Title: Bhlha15 (Class A basic helix-loop-helix protein 15) in Mus musculus [Q9QYC3]

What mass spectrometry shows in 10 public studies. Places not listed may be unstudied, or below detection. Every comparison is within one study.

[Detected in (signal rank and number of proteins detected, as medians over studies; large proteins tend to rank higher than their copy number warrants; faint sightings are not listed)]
- pancreas: no. 1700 of 7400 (2 studies, 1400 to 2000)
- pancreatic epithelial cells: no. 2700 of 5400 (1 study)
- submandibular gland: no. 2500 of 3900 (1 study)
- sublingual gland: no. 2500 of 3900 (1 study)
- MIN6 cells: no. 5000 of 8300 (1 study)
- stomach: no. 4800 of 7700 (1 study)
- pancreatic islets: no. 5200 of 8500 (2 studies, 4500 to 5900)

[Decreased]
- Tmed6 knockdown vs control [mouse MIN6 pancreatic beta-cells]: 1.7x (n=4)
- cerulein-induced acute pancreatitis vs sham [pancreas of mice]: 3.6x (n=6)

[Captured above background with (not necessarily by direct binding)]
- wild-type Emu enhancer bait vs Emu enhancer with reversed CORE sequence bait [DNA pull-downs from nuclear extracts of mouse 38B9 pre-B lymphoma cells]: 3.6x (n=6)

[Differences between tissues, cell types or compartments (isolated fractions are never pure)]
- pDC vs cDC1 [Mus musculus]: quantified only in pDC (n=4)
- pDC vs cDC2 [Mus musculus]: 3.4x higher (n=4)